rmd-6 – Regulator of Microtubule Dynamics in Caenorhabditis elegans [Q966G0]

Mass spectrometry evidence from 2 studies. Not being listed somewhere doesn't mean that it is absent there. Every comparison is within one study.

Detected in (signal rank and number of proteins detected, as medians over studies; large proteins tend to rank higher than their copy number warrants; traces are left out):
adult worm: no. 940 of 1900 (1 study)
young adult: no. 1900 of 4900 (1 study)

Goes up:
adult day 10 vs adult day 5, in single whole adult Caenorhabditis elegans worms: quantified only in Day 10 (n=10)

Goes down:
mobility class C vs mobility class A, in single whole aged Caenorhabditis elegans worms: 1.9-fold (n=10)